Plasmodium falciparum PF3D7_1425300 (Uncharacterized protein)

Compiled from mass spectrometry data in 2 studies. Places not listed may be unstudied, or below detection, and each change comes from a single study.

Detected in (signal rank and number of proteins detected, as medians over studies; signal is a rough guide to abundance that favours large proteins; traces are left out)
* gametocytes [no. 2100 of 4300 (1 study)]
* cultured cells [no. 2600 of 3900 (2 studies, 2300 to 2900)]

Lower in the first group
* GID1 knockout vs wild type [Plasmodium falciparum parasites in cultured human red blood cells, whole cell lysate]: 1.5-fold (n=5)